PACSIN3 – Uncharacterized protein in Cavia porcellus

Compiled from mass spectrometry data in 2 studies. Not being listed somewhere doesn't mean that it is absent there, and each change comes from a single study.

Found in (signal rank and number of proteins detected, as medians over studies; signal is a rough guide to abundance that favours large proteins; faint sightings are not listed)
  sclera: rank 2000 of 6100 (1 study)
  choroid: rank 2500 of 6700 (1 study)
  retina: rank 2500 of 6600 (1 study)

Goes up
  aortic constriction plus isoproterenol heart failure vs sham control, in left ventricle free wall of guinea pig hearts: 1.4× (n=4)

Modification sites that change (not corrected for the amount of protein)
  S276 phosphorylation (XP_013002926.1): aortic constriction plus isoproterenol heart failure vs sham control, in left ventricle free wall of guinea pig hearts: 1.3× lower (n=4)